== Homo sapiens RPEL1, Ribulose-phosphate 3-epimerase-like protein 1 ==

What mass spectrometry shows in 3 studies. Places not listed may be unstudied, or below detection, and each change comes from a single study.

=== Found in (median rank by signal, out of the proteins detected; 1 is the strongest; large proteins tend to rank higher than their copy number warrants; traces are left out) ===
- A2780 cells — rank 1300 of 2200 (1 study)

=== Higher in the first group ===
- 14 days on 3D PDMS scaffolds vs day 0 [CD34-positive hematopoietic stem cells from mobilized peripheral blood of healthy donors, expanded in vitro]: 2.1× (n=4)

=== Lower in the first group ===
- co-culture with neural progenitor cells vs spheroids alone [human MCF-7 breast cancer cells FACS-sorted from 3D spheroids]: 2.4× (n=4)